**Oryza sativa OsJ_36349 (shikimate dehydrogenase (NADP(+)))**

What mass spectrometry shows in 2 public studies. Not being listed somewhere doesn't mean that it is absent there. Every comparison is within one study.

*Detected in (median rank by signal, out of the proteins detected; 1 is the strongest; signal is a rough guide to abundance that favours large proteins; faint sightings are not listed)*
• leaf  rank 1200 of 7700 (2 studies)
• seed  rank 2100 of 6000 (1 study)

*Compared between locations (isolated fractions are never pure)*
• seed vs leaf — Oryza sativa — 2.1x lower (n=3)